**SON – Uncharacterized protein in Equus caballus**

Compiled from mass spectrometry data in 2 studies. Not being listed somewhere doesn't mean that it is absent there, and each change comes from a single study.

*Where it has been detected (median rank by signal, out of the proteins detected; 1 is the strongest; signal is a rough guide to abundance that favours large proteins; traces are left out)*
- right ventricle	#2900 of 4600 (1 study)
- right atrium	#3000 of 4800 (1 study)
- superficial digital flexor tendon	#3100 of 4600 (1 study)
- left ventricle	#3100 of 4500 (1 study)
- left atrium	#3100 of 4500 (1 study)